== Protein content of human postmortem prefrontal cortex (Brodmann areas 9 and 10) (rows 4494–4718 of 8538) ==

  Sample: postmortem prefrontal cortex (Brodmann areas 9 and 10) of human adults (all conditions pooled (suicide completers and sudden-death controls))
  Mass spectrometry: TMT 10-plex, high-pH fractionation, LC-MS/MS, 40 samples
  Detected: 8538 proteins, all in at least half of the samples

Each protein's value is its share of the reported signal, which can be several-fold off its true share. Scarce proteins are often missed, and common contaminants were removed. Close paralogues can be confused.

{"Rank": 4494, "Gene": "CYP51A1", "Protein": "Lanosterol 14-alpha demethylase", "Amount (ppm)": 27}
{"Rank": 4495, "Gene": "CDH4", "Protein": "Cadherin-4", "Amount (ppm)": 27}
{"Rank": 4496, "Gene": "SSR1", "Protein": "Translocon-associated protein subunit alpha", "Amount (ppm)": 27}
{"Rank": 4497, "Gene": "SF3B6", "Protein": "Splicing factor 3B subunit 6", "Amount (ppm)": 27}
{"Rank": 4498, "Gene": "MLST8", "Protein": "Target of rapamycin complex subunit LST8", "Amount (ppm)": 27}
{"Rank": 4499, "Gene": "CSTF3", "Protein": "Cleavage stimulation factor subunit 3", "Amount (ppm)": 27}
{"Rank": 4500, "Gene": "PRKN", "Protein": "E3 ubiquitin-protein ligase parkin", "Amount (ppm)": 27}
{"Rank": 4501, "Gene": "SNF8", "Protein": "Vacuolar-sorting protein SNF8", "Amount (ppm)": 27}
{"Rank": 4502, "Gene": "RTF1", "Protein": "RNA polymerase-associated protein RTF1 homolog", "Amount (ppm)": 27}
{"Rank": 4503, "Gene": "AAGAB", "Protein": "Alpha- and gamma-adaptin-binding protein p34", "Amount (ppm)": 27}
{"Rank": 4504, "Gene": "TMEM143", "Protein": "Transmembrane protein 143", "Amount (ppm)": 27}
{"Rank": 4505, "Gene": "TOR1AIP2", "Protein": "Torsin-1A-interacting protein 2", "Amount (ppm)": 27}
{"Rank": 4506, "Gene": "ANGEL2", "Protein": "Protein angel homolog 2", "Amount (ppm)": 27}
{"Rank": 4507, "Gene": "FAM73A", "Protein": "Protein FAM73A", "Amount (ppm)": 27}
{"Rank": 4508, "Gene": "PBRM1", "Protein": "Protein polybromo-1", "Amount (ppm)": 27}
{"Rank": 4509, "Gene": "QRICH1", "Protein": "Transcriptional regulator QRICH1", "Amount (ppm)": 27}
{"Rank": 4510, "Gene": "EDC3", "Protein": "Enhancer of mRNA-decapping protein 3", "Amount (ppm)": 26}
{"Rank": 4511, "Gene": "BNIP3", "Protein": "BCL2/adenovirus E1B 19 kDa protein-interacting protein 3", "Amount (ppm)": 26}
{"Rank": 4512, "Gene": "FNTA", "Protein": "Protein farnesyltransferase/geranylgeranyltransferase type-1 subunit alpha", "Amount (ppm)": 26}
{"Rank": 4513, "Gene": "TMEM132E", "Protein": "Transmembrane protein 132E", "Amount (ppm)": 26}
{"Rank": 4514, "Gene": "ACP2", "Protein": "Lysosomal acid phosphatase", "Amount (ppm)": 26}
{"Rank": 4515, "Gene": "CPT1C", "Protein": "Palmitoyl thioesterase CPT1C", "Amount (ppm)": 26}
{"Rank": 4516, "Gene": "ADARB1", "Protein": "Double-stranded RNA-specific editase 1", "Amount (ppm)": 26}
{"Rank": 4517, "Gene": "SMARCA1", "Protein": "SWI/SNF-related matrix-associated actin-dependent regulator of chromatin subfamily A member 1", "Amount (ppm)": 26}
{"Rank": 4518, "Gene": "IGHMBP2", "Protein": "DNA-binding protein SMUBP-2", "Amount (ppm)": 26}
{"Rank": 4519, "Gene": "LZTR1", "Protein": "Leucine-zipper-like transcriptional regulator 1", "Amount (ppm)": 26}
{"Rank": 4520, "Gene": "GPT", "Protein": "Alanine aminotransferase 1", "Amount (ppm)": 26}
{"Rank": 4521, "Gene": "LRFN1", "Protein": "Leucine-rich repeat and fibronectin type III domain-containing protein 1", "Amount (ppm)": 26}
{"Rank": 4522, "Gene": "S100A8", "Protein": "Protein S100-A8", "Amount (ppm)": 26}
{"Rank": 4523, "Gene": "PSMF1", "Protein": "Proteasome inhibitor PI31 subunit", "Amount (ppm)": 26}
{"Rank": 4524, "Gene": "IRAG1", "Protein": "Inositol 1,4,5-triphosphate receptor associated 1", "Amount (ppm)": 26}
{"Rank": 4525, "Gene": "SELENOO", "Protein": "Protein adenylyltransferase SelO, mitochondrial", "Amount (ppm)": 26}
{"Rank": 4526, "Gene": "PARP4", "Protein": "Protein mono-ADP-ribosyltransferase PARP4", "Amount (ppm)": 26}
{"Rank": 4527, "Gene": "FAM118B", "Protein": "Protein FAM118B", "Amount (ppm)": 26}
{"Rank": 4528, "Gene": "NUP62", "Protein": "Nuclear pore glycoprotein p62", "Amount (ppm)": 26}
{"Rank": 4529, "Gene": "RPRD1A", "Protein": "Regulation of nuclear pre-mRNA domain-containing protein 1A", "Amount (ppm)": 26}
{"Rank": 4530, "Gene": "PURG", "Protein": "Purine-rich element-binding protein gamma", "Amount (ppm)": 26}
{"Rank": 4531, "Gene": "FASTKD2", "Protein": "FAST kinase domain-containing protein 2, mitochondrial", "Amount (ppm)": 26}
{"Rank": 4532, "Gene": "MAP1LC3B2", "Protein": "Microtubule-associated protein 1 light chain 3 beta 2", "Amount (ppm)": 26}
{"Rank": 4533, "Gene": "LYPLAL1", "Protein": "Lysophospholipase-like protein 1", "Amount (ppm)": 26}
{"Rank": 4534, "Gene": "LIAS", "Protein": "Lipoyl synthase, mitochondrial", "Amount (ppm)": 26}
{"Rank": 4535, "Gene": "ATP5J2-PTCD1", "Protein": "Protein ATP5J2-PTCD1", "Amount (ppm)": 26}
{"Rank": 4536, "Gene": "ANTXR1", "Protein": "Anthrax toxin receptor 1", "Amount (ppm)": 26}
{"Rank": 4537, "Gene": "DHODH", "Protein": "Dihydroorotate dehydrogenase (quinone), mitochondrial", "Amount (ppm)": 26}
{"Rank": 4538, "Gene": "AKAP17A", "Protein": "A-kinase anchor protein 17A", "Amount (ppm)": 26}
{"Rank": 4539, "Gene": "PIK3R2", "Protein": "Phosphatidylinositol 3-kinase regulatory subunit beta", "Amount (ppm)": 26}
{"Rank": 4540, "Gene": "DEPDC5", "Protein": "GATOR1 complex protein DEPDC5", "Amount (ppm)": 26}
{"Rank": 4541, "Gene": "GPNMB", "Protein": "Transmembrane glycoprotein NMB", "Amount (ppm)": 26}
{"Rank": 4542, "Gene": "PLXNA3", "Protein": "Plexin-A3", "Amount (ppm)": 26}
{"Rank": 4543, "Gene": "GOLGA7B", "Protein": "Golgin subfamily A member 7B", "Amount (ppm)": 26}
{"Rank": 4544, "Gene": "PHF14", "Protein": "PHD finger protein 14", "Amount (ppm)": 26}
{"Rank": 4545, "Gene": "CFAP20", "Protein": "Cilia- and flagella-associated protein 20", "Amount (ppm)": 26}
{"Rank": 4546, "Gene": "WDR20", "Protein": "WD repeat-containing protein 20", "Amount (ppm)": 26}
{"Rank": 4547, "Gene": "TCEAL3", "Protein": "Transcription elongation factor A protein-like 3", "Amount (ppm)": 26}
{"Rank": 4548, "Gene": "ITIH1", "Protein": "Inter-alpha-trypsin inhibitor heavy chain H1", "Amount (ppm)": 26}
{"Rank": 4549, "Gene": "DDX18", "Protein": "ATP-dependent RNA helicase DDX18", "Amount (ppm)": 26}
{"Rank": 4550, "Gene": "RIMS4", "Protein": "Regulating synaptic membrane exocytosis protein 4", "Amount (ppm)": 26}
{"Rank": 4551, "Gene": "TUBAL3", "Protein": "Tubulin alpha chain-like 3", "Amount (ppm)": 26}
{"Rank": 4552, "Gene": "CLIP4", "Protein": "CAP-Gly domain-containing linker protein 4", "Amount (ppm)": 26}
{"Rank": 4553, "Gene": "CD63", "Protein": "CD63 antigen", "Amount (ppm)": 26}
{"Rank": 4554, "Gene": "ARHGAP25", "Protein": "Rho GTPase-activating protein 25", "Amount (ppm)": 26}
{"Rank": 4555, "Gene": "CLEC2L", "Protein": "C-type lectin domain family 2 member L", "Amount (ppm)": 26}
{"Rank": 4556, "Gene": "PRKCI", "Protein": "Protein kinase C iota type", "Amount (ppm)": 26}
{"Rank": 4557, "Gene": "DPCD", "Protein": "Protein DPCD", "Amount (ppm)": 26}
{"Rank": 4558, "Gene": "PPP4R3A", "Protein": "Serine/threonine-protein phosphatase 4 regulatory subunit 3A", "Amount (ppm)": 26}
{"Rank": 4559, "Gene": "FARS2", "Protein": "Phenylalanine--tRNA ligase, mitochondrial", "Amount (ppm)": 26}
{"Rank": 4560, "Gene": "MTO1", "Protein": "5-taurinomethyluridine-[tRNA] synthase subunit MTO1, mitochondrial", "Amount (ppm)": 26}
{"Rank": 4561, "Gene": "RINT1", "Protein": "RAD50-interacting protein 1", "Amount (ppm)": 26}
{"Rank": 4562, "Gene": "CPLX3", "Protein": "Complexin-3", "Amount (ppm)": 26}
{"Rank": 4563, "Gene": "PNKP", "Protein": "Bifunctional polynucleotide phosphatase/kinase", "Amount (ppm)": 26}
{"Rank": 4564, "Gene": "LIMA1", "Protein": "LIM domain and actin-binding protein 1", "Amount (ppm)": 26}
{"Rank": 4565, "Gene": "GPAA1", "Protein": "GPI-anchor transamidase component GPAA1", "Amount (ppm)": 26}
{"Rank": 4566, "Gene": "STAC2", "Protein": "SH3 and cysteine-rich domain-containing protein 2", "Amount (ppm)": 26}
{"Rank": 4567, "Gene": "FYTTD1", "Protein": "UAP56-interacting factor", "Amount (ppm)": 26}
{"Rank": 4568, "Gene": "TUBG2", "Protein": "Tubulin gamma-2 chain", "Amount (ppm)": 26}
{"Rank": 4569, "Gene": "SLC38A3", "Protein": "Sodium-coupled neutral amino acid transporter 3", "Amount (ppm)": 26}
{"Rank": 4570, "Gene": "SERPINH1", "Protein": "Serpin H1", "Amount (ppm)": 26}
{"Rank": 4571, "Gene": "EPG5", "Protein": "Ectopic P granules protein 5 homolog", "Amount (ppm)": 26}
{"Rank": 4572, "Gene": "CLSTN2", "Protein": "Calsyntenin-2", "Amount (ppm)": 26}
{"Rank": 4573, "Gene": "BACE1", "Protein": "Beta-secretase 1", "Amount (ppm)": 26}
{"Rank": 4574, "Gene": "UCK1", "Protein": "Uridine-cytidine kinase 1", "Amount (ppm)": 26}
{"Rank": 4575, "Gene": "APOA4", "Protein": "Apolipoprotein A-IV", "Amount (ppm)": 26}
{"Rank": 4576, "Gene": "ANKRD28", "Protein": "Serine/threonine-protein phosphatase 6 regulatory ankyrin repeat subunit A", "Amount (ppm)": 25}
{"Rank": 4577, "Gene": "COG3", "Protein": "Conserved oligomeric Golgi complex subunit 3", "Amount (ppm)": 25}
{"Rank": 4578, "Gene": "ATRNL1", "Protein": "Attractin-like protein 1", "Amount (ppm)": 25}
{"Rank": 4579, "Gene": "mkl1", "Protein": "MKL/myocardin-like protein 1", "Amount (ppm)": 25}
{"Rank": 4580, "Gene": "HDDC2", "Protein": "5'-deoxynucleotidase HDDC2", "Amount (ppm)": 25}
{"Rank": 4581, "Gene": "QTRT1", "Protein": "Queuine tRNA-ribosyltransferase catalytic subunit 1", "Amount (ppm)": 25}
{"Rank": 4582, "Gene": "MRPL55", "Protein": "Large ribosomal subunit protein mL55", "Amount (ppm)": 25}
{"Rank": 4583, "Gene": "SLC29A1", "Protein": "Equilibrative nucleoside transporter 1", "Amount (ppm)": 25}
{"Rank": 4584, "Gene": "RAB3IP", "Protein": "Rab-3A-interacting protein", "Amount (ppm)": 25}
{"Rank": 4585, "Gene": "GALE", "Protein": "UDP-glucose 4-epimerase", "Amount (ppm)": 25}
{"Rank": 4586, "Gene": "NTMT1", "Protein": "N-terminal Xaa-Pro-Lys N-methyltransferase 1", "Amount (ppm)": 25}
{"Rank": 4587, "Gene": "C12orf57", "Protein": "Protein C10", "Amount (ppm)": 25}
{"Rank": 4588, "Gene": "PLXDC2", "Protein": "Plexin domain-containing protein 2", "Amount (ppm)": 25}
{"Rank": 4589, "Gene": "MRPS11", "Protein": "Small ribosomal subunit protein uS11m", "Amount (ppm)": 25}
{"Rank": 4590, "Gene": "PIGG", "Protein": "GPI ethanolamine phosphate transferase 2, catalytic subunit", "Amount (ppm)": 25}
{"Rank": 4591, "Gene": "MT-ND5", "Protein": "NADH-ubiquinone oxidoreductase chain 5", "Amount (ppm)": 25}
{"Rank": 4592, "Gene": "YY1", "Protein": "Transcriptional repressor protein YY1", "Amount (ppm)": 25}
{"Rank": 4593, "Gene": "ZNF483", "Protein": "Zinc finger protein 483", "Amount (ppm)": 25}
{"Rank": 4594, "Gene": "SCRN3", "Protein": "Secernin-3", "Amount (ppm)": 25}
{"Rank": 4595, "Gene": "BCL2L2", "Protein": "Bcl-2-like protein 2", "Amount (ppm)": 25}
{"Rank": 4596, "Gene": "UBL7", "Protein": "Ubiquitin-like protein 7", "Amount (ppm)": 25}
{"Rank": 4597, "Gene": "ADPRHL1", "Protein": "Inactive ADP-ribosyltransferase ARH2", "Amount (ppm)": 25}
{"Rank": 4598, "Gene": "TMEM87A", "Protein": "Transmembrane protein 87A", "Amount (ppm)": 25}
{"Rank": 4599, "Gene": "TK2", "Protein": "Thymidine kinase 2, mitochondrial", "Amount (ppm)": 25}
{"Rank": 4600, "Gene": "RPIA", "Protein": "Ribose-5-phosphate isomerase", "Amount (ppm)": 25}
{"Rank": 4601, "Gene": "MRPS17", "Protein": "28S ribosomal protein S17, mitochondrial", "Amount (ppm)": 25}
{"Rank": 4602, "Gene": "COG8", "Protein": "Conserved oligomeric Golgi complex subunit 8", "Amount (ppm)": 25}
{"Rank": 4603, "Gene": "GFER", "Protein": "FAD-linked sulfhydryl oxidase ALR", "Amount (ppm)": 25}
{"Rank": 4604, "Gene": "PIP5KL1", "Protein": "Phosphatidylinositol 4-phosphate 5-kinase-like protein 1", "Amount (ppm)": 25}
{"Rank": 4605, "Gene": "RIT2", "Protein": "GTP-binding protein Rit2", "Amount (ppm)": 25}
{"Rank": 4606, "Gene": "TAP1", "Protein": "Antigen peptide transporter 1", "Amount (ppm)": 25}
{"Rank": 4607, "Gene": "MELTF", "Protein": "Melanotransferrin", "Amount (ppm)": 25}
{"Rank": 4608, "Gene": "NETO2", "Protein": "Neuropilin and tolloid-like protein 2", "Amount (ppm)": 25}
{"Rank": 4609, "Gene": "SANBR", "Protein": "SANT and BTB domain regulator of class switch recombination", "Amount (ppm)": 25}
{"Rank": 4610, "Gene": "SUMF2", "Protein": "Sulfatase-modifying factor 2", "Amount (ppm)": 25}
{"Rank": 4611, "Gene": "SH3BGRL2", "Protein": "SH3 domain-binding glutamic acid-rich-like protein 2", "Amount (ppm)": 25}
{"Rank": 4612, "Gene": "SH3PXD2B", "Protein": "SH3 and PX domain-containing protein 2B", "Amount (ppm)": 25}
{"Rank": 4613, "Gene": "POLG", "Protein": "DNA polymerase subunit gamma-1", "Amount (ppm)": 25}
{"Rank": 4614, "Gene": "COG5", "Protein": "Conserved oligomeric Golgi complex subunit 5", "Amount (ppm)": 25}
{"Rank": 4615, "Gene": "TRAPPC1", "Protein": "Trafficking protein particle complex subunit 1", "Amount (ppm)": 25}
{"Rank": 4616, "Gene": "USP12", "Protein": "Ubiquitin carboxyl-terminal hydrolase 12", "Amount (ppm)": 25}
{"Rank": 4617, "Gene": "NLRX1", "Protein": "NLR family member X1", "Amount (ppm)": 25}
{"Rank": 4618, "Gene": "HEXA", "Protein": "Beta-hexosaminidase", "Amount (ppm)": 25}
{"Rank": 4619, "Gene": "PALLD", "Protein": "Palladin", "Amount (ppm)": 25}
{"Rank": 4620, "Gene": "STARD7", "Protein": "StAR-related lipid transfer protein 7, mitochondrial", "Amount (ppm)": 25}
{"Rank": 4621, "Gene": "STMN4", "Protein": "Stathmin-4", "Amount (ppm)": 25}
{"Rank": 4622, "Gene": "LRRC4", "Protein": "Leucine-rich repeat-containing protein 4", "Amount (ppm)": 25}
{"Rank": 4623, "Gene": "FRRS1L", "Protein": "DOMON domain-containing protein FRRS1L", "Amount (ppm)": 25}
{"Rank": 4624, "Gene": "GAB2", "Protein": "GRB2-associated-binding protein 2", "Amount (ppm)": 25}
{"Rank": 4625, "Gene": "GNA12", "Protein": "Guanine nucleotide-binding protein subunit alpha-12", "Amount (ppm)": 25}
{"Rank": 4626, "Gene": "MOCS2", "Protein": "Molybdopterin synthase catalytic subunit", "Amount (ppm)": 25}
{"Rank": 4627, "Gene": "PCSK2", "Protein": "Neuroendocrine convertase 2", "Amount (ppm)": 25}
{"Rank": 4628, "Gene": "ACE", "Protein": "Angiotensin-converting enzyme", "Amount (ppm)": 25}
{"Rank": 4629, "Gene": "PHLPP1", "Protein": "PH domain leucine-rich repeat-containing protein phosphatase 1", "Amount (ppm)": 25}
{"Rank": 4630, "Gene": "HSD11B1", "Protein": "11-beta-hydroxysteroid dehydrogenase 1", "Amount (ppm)": 25}
{"Rank": 4631, "Gene": "CUL4A", "Protein": "Cullin-4A", "Amount (ppm)": 25}
{"Rank": 4632, "Gene": "C9orf72", "Protein": "Guanine nucleotide exchange factor C9orf72", "Amount (ppm)": 25}
{"Rank": 4633, "Gene": "ACAP3", "Protein": "Arf-GAP with coiled-coil, ANK repeat and PH domain-containing protein 3", "Amount (ppm)": 25}
{"Rank": 4634, "Gene": "HTR2A", "Protein": "5-hydroxytryptamine receptor 2A", "Amount (ppm)": 25}
{"Rank": 4635, "Gene": "ADCYAP1R1", "Protein": "Pituitary adenylate cyclase-activating polypeptide type I receptor", "Amount (ppm)": 25}
{"Rank": 4636, "Gene": "PHKA1", "Protein": "Phosphorylase b kinase regulatory subunit alpha, skeletal muscle isoform", "Amount (ppm)": 25}
{"Rank": 4637, "Gene": "AKAP8L", "Protein": "A-kinase anchor protein 8-like", "Amount (ppm)": 25}
{"Rank": 4638, "Gene": "TMEM9B", "Protein": "Transmembrane protein 9B", "Amount (ppm)": 25}
{"Rank": 4639, "Gene": "SLC7A11", "Protein": "Cystine/glutamate transporter", "Amount (ppm)": 25}
{"Rank": 4640, "Gene": "ADA", "Protein": "Adenosine deaminase", "Amount (ppm)": 25}
{"Rank": 4641, "Gene": "SLC30A1", "Protein": "Proton-coupled zinc antiporter SLC30A1", "Amount (ppm)": 25}
{"Rank": 4642, "Gene": "LBR", "Protein": "Delta(14)-sterol reductase LBR", "Amount (ppm)": 25}
{"Rank": 4643, "Gene": "P4HA1", "Protein": "Prolyl 4-hydroxylase subunit alpha-1", "Amount (ppm)": 25}
{"Rank": 4644, "Gene": "TFB1M", "Protein": "Dimethyladenosine transferase 1, mitochondrial", "Amount (ppm)": 25}
{"Rank": 4645, "Gene": "RNPS1", "Protein": "RNA-binding protein with serine-rich domain 1", "Amount (ppm)": 25}
{"Rank": 4646, "Gene": "CEMIP2", "Protein": "Cell surface hyaluronidase CEMIP2", "Amount (ppm)": 25}
{"Rank": 4647, "Gene": "COMMD4", "Protein": "COMM domain-containing protein 4", "Amount (ppm)": 25}
{"Rank": 4648, "Gene": "RBMXL1", "Protein": "RNA binding motif protein, X-linked-like-1", "Amount (ppm)": 25}
{"Rank": 4649, "Gene": "DOCK11", "Protein": "Dedicator of cytokinesis protein 11", "Amount (ppm)": 25}
{"Rank": 4650, "Gene": "PSME2", "Protein": "Proteasome activator complex subunit 2", "Amount (ppm)": 25}
{"Rank": 4651, "Gene": "SDHAF2", "Protein": "Succinate dehydrogenase assembly factor 2, mitochondrial", "Amount (ppm)": 25}
{"Rank": 4652, "Gene": "SCRN2", "Protein": "Secernin-2", "Amount (ppm)": 25}
{"Rank": 4653, "Gene": "POLR2H", "Protein": "DNA-directed RNA polymerases I, II, and III subunit RPABC3", "Amount (ppm)": 25}
{"Rank": 4654, "Gene": "FRMD5", "Protein": "FERM domain-containing protein 5", "Amount (ppm)": 25}
{"Rank": 4655, "Gene": "TRAF2", "Protein": "TNF receptor-associated factor 2", "Amount (ppm)": 25}
{"Rank": 4656, "Gene": "FLCN", "Protein": "Folliculin", "Amount (ppm)": 25}
{"Rank": 4657, "Gene": "MTHFD2L", "Protein": "Bifunctional methylenetetrahydrofolate dehydrogenase/cyclohydrolase 2, mitochondrial", "Amount (ppm)": 24}
{"Rank": 4658, "Gene": "TMEM106B", "Protein": "Transmembrane protein 106B", "Amount (ppm)": 24}
{"Rank": 4659, "Gene": "COMMD10", "Protein": "COMM domain-containing protein 10", "Amount (ppm)": 24}
{"Rank": 4660, "Gene": "SLC6A9", "Protein": "Sodium- and chloride-dependent glycine transporter 1", "Amount (ppm)": 24}
{"Rank": 4661, "Gene": "SYNJ2", "Protein": "Synaptojanin-2", "Amount (ppm)": 24}
{"Rank": 4662, "Gene": "PCNA", "Protein": "Proliferating cell nuclear antigen", "Amount (ppm)": 24}
{"Rank": 4663, "Gene": "GRB10", "Protein": "Growth factor receptor-bound protein 10", "Amount (ppm)": 24}
{"Rank": 4664, "Gene": "HDHD5", "Protein": "Haloacid dehalogenase-like hydrolase domain-containing 5", "Amount (ppm)": 24}
{"Rank": 4665, "Gene": "RAB40C", "Protein": "Ras-related protein Rab-40C", "Amount (ppm)": 24}
{"Rank": 4666, "Gene": "SMIM18", "Protein": "Small integral membrane protein 18", "Amount (ppm)": 24}
{"Rank": 4667, "Gene": "MOAP1", "Protein": "Modulator of apoptosis 1", "Amount (ppm)": 24}
{"Rank": 4668, "Gene": "SMG6", "Protein": "Telomerase-binding protein EST1A", "Amount (ppm)": 24}
{"Rank": 4669, "Gene": "UBE2G1", "Protein": "Ubiquitin-conjugating enzyme E2 G1", "Amount (ppm)": 24}
{"Rank": 4670, "Gene": "PCDHGC5", "Protein": "Protocadherin gamma-C5", "Amount (ppm)": 24}
{"Rank": 4671, "Gene": "TTPAL", "Protein": "Alpha-tocopherol transfer protein-like", "Amount (ppm)": 24}
{"Rank": 4672, "Gene": "ZMAT2", "Protein": "Zinc finger matrin-type protein 2", "Amount (ppm)": 24}
{"Rank": 4673, "Gene": "TIMM8B", "Protein": "Mitochondrial import inner membrane translocase subunit Tim8 B", "Amount (ppm)": 24}
{"Rank": 4674, "Gene": "UBQLN2", "Protein": "Ubiquilin-2", "Amount (ppm)": 24}
{"Rank": 4675, "Gene": "S100A9", "Protein": "Protein S100-A9", "Amount (ppm)": 24}
{"Rank": 4676, "Gene": "PPP6R3", "Protein": "Serine/threonine-protein phosphatase 6 regulatory subunit 3", "Amount (ppm)": 24}
{"Rank": 4677, "Gene": "SHISA4", "Protein": "Protein shisa-4", "Amount (ppm)": 24}
{"Rank": 4678, "Gene": "OTUD7B", "Protein": "OTU domain-containing protein 7B", "Amount (ppm)": 24}
{"Rank": 4679, "Gene": "ELAVL4", "Protein": "ELAV-like protein 4", "Amount (ppm)": 24}
{"Rank": 4680, "Gene": "AATK", "Protein": "Serine/threonine-protein kinase LMTK1", "Amount (ppm)": 24}
{"Rank": 4681, "Gene": "ATG14", "Protein": "Beclin 1-associated autophagy-related key regulator", "Amount (ppm)": 24}
{"Rank": 4682, "Gene": "MSRB2", "Protein": "Methionine-R-sulfoxide reductase B2, mitochondrial", "Amount (ppm)": 24}
{"Rank": 4683, "Gene": "LRRC20", "Protein": "Leucine-rich repeat-containing protein 20", "Amount (ppm)": 24}
{"Rank": 4684, "Gene": "SEC24D", "Protein": "Protein transport protein Sec24D", "Amount (ppm)": 24}
{"Rank": 4685, "Gene": "VLDLR", "Protein": "Very low-density lipoprotein receptor", "Amount (ppm)": 24}
{"Rank": 4686, "Gene": "NAT14", "Protein": "Probable N-acetyltransferase 14", "Amount (ppm)": 24}
{"Rank": 4687, "Gene": "PCP4L1", "Protein": "Purkinje cell protein 4-like protein 1", "Amount (ppm)": 24}
{"Rank": 4688, "Gene": "VAMP4", "Protein": "Vesicle-associated membrane protein 4", "Amount (ppm)": 24}
{"Rank": 4689, "Gene": "MRPL4", "Protein": "Large ribosomal subunit protein uL4m", "Amount (ppm)": 24}
{"Rank": 4690, "Gene": "NUP88", "Protein": "Nuclear pore complex protein Nup88", "Amount (ppm)": 24}
{"Rank": 4691, "Gene": "MAPK11", "Protein": "Mitogen-activated protein kinase 11", "Amount (ppm)": 24}
{"Rank": 4692, "Gene": "FAM169A", "Protein": "Soluble lamin-associated protein of 75 kDa", "Amount (ppm)": 24}
{"Rank": 4693, "Gene": "TP53I3", "Protein": "Quinone oxidoreductase PIG3", "Amount (ppm)": 24}
{"Rank": 4694, "Gene": "GSTT2", "Protein": "Glutathione S-transferase theta-2", "Amount (ppm)": 24}
{"Rank": 4695, "Gene": "PCYT1A", "Protein": "Choline-phosphate cytidylyltransferase A", "Amount (ppm)": 24}
{"Rank": 4696, "Gene": "S100A4", "Protein": "Protein S100-A4", "Amount (ppm)": 24}
{"Rank": 4697, "Gene": "ATG101", "Protein": "Autophagy-related protein 101", "Amount (ppm)": 24}
{"Rank": 4698, "Gene": "ELP6", "Protein": "Elongator complex protein 6", "Amount (ppm)": 24}
{"Rank": 4699, "Gene": "NUDCD2", "Protein": "NudC domain-containing protein 2", "Amount (ppm)": 24}
{"Rank": 4700, "Gene": "CPSF3", "Protein": "Cleavage and polyadenylation specificity factor subunit 3", "Amount (ppm)": 24}
{"Rank": 4701, "Gene": "LARP4B", "Protein": "La-related protein 4B", "Amount (ppm)": 24}
{"Rank": 4702, "Gene": "INPP5J", "Protein": "Phosphatidylinositol 4,5-bisphosphate 5-phosphatase A", "Amount (ppm)": 24}
{"Rank": 4703, "Gene": "FHIP1B", "Protein": "FHF complex subunit HOOK-interacting protein 1B", "Amount (ppm)": 24}
{"Rank": 4704, "Gene": "NUP58", "Protein": "Nucleoporin p58/p45", "Amount (ppm)": 24}
{"Rank": 4705, "Gene": "CNTN6", "Protein": "Contactin-6", "Amount (ppm)": 24}
{"Rank": 4706, "Gene": "MARS2", "Protein": "Methionine--tRNA ligase, mitochondrial", "Amount (ppm)": 24}
{"Rank": 4707, "Gene": "HMGN3", "Protein": "High mobility group nucleosome-binding domain-containing protein 3", "Amount (ppm)": 24}
{"Rank": 4708, "Gene": "XRN1", "Protein": "5'-3' exoribonuclease 1", "Amount (ppm)": 24}
{"Rank": 4709, "Gene": "GTPBP4", "Protein": "GTP-binding protein 4", "Amount (ppm)": 24}
{"Rank": 4710, "Gene": "CRTC1", "Protein": "CREB-regulated transcription coactivator 1", "Amount (ppm)": 24}
{"Rank": 4711, "Gene": "TRAPPC5", "Protein": "Trafficking protein particle complex subunit 5", "Amount (ppm)": 24}
{"Rank": 4712, "Gene": "CELF5", "Protein": "CUGBP Elav-like family member 5", "Amount (ppm)": 24}
{"Rank": 4713, "Gene": "PPP1R3E", "Protein": "Protein phosphatase 1 regulatory subunit 3E", "Amount (ppm)": 24}
{"Rank": 4714, "Gene": "ENTPD2", "Protein": "Ectonucleoside triphosphate diphosphohydrolase 2", "Amount (ppm)": 24}
{"Rank": 4715, "Gene": "VWA1", "Protein": "von Willebrand factor A domain-containing protein 1", "Amount (ppm)": 24}
{"Rank": 4716, "Gene": "RELA", "Protein": "Transcription factor p65", "Amount (ppm)": 24}
{"Rank": 4717, "Gene": "COG4", "Protein": "Conserved oligomeric Golgi complex subunit 4", "Amount (ppm)": 24}
{"Rank": 4718, "Gene": "SLC4A1AP", "Protein": "Kanadaptin", "Amount (ppm)": 24}